== Chlorocebus sabaeus STMN1 Stathmin ==

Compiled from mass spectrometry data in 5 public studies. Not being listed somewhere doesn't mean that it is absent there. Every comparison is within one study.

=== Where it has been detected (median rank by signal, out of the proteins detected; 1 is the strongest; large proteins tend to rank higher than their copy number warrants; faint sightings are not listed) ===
COS-7 cells — no. 270 of 7900 (1 study)
Vero E6 cells — no. 510 of 5100 (2 studies, 490 to 540)
Vero E6 cells (Chlorocebus sabaeus with Severe acute respiratory syndrome coronavirus 2) — no. 480 of 4300 (4 studies, 340 to 870)